== Rattus norvegicus Ehmt1 (Euchromatic histone lysine methyltransferase 1) [A0A0G2K889] ==

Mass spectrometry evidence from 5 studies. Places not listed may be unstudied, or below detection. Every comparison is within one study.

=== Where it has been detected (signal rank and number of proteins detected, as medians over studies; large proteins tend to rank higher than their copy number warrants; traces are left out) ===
- heart primordium: no. 1400 of 7200 (1 study)
- primitive heart tube: no. 2000 of 7100 (1 study)
- thymus: no. 2000 of 3800 (1 study)
- atrial cardiomyocytes: no. 3000 of 4400 (1 study)
- INS-1E cells: no. 5600 of 10000 (1 study)

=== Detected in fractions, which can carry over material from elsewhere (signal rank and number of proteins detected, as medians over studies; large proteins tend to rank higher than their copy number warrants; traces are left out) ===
- INS-1E cells, nucleus: no. 2400 of 9300 (1 study)

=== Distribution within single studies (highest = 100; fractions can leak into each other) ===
- fractions of INS-1E cells: nucleus 100, membranes 25, whole 21

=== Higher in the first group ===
- bile acid diet (1% w/w, 10 days) vs control diet — colonic epithelial cells isolated from male Wistar Munich rats — 1.3x (n=5)

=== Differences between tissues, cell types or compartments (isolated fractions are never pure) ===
- nucleus vs total lysate — Rattus norvegicus INS-1E cells — 4.5x higher (n=3)